# Mus musculus Cfap70 – Cilia- and flagella-associated protein 70 [D3YVL2]

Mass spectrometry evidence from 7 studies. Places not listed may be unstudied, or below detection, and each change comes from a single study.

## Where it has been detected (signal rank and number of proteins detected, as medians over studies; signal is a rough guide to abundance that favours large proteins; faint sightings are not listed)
  round spermatids	#1300 of 5200 (1 study)
  sperm	#1700 of 4600 (2 studies, 1500 to 1800)
  testis	#2200 of 5900 (3 studies, 880 to 2500)
  lung	#6800 of 9700 (1 study)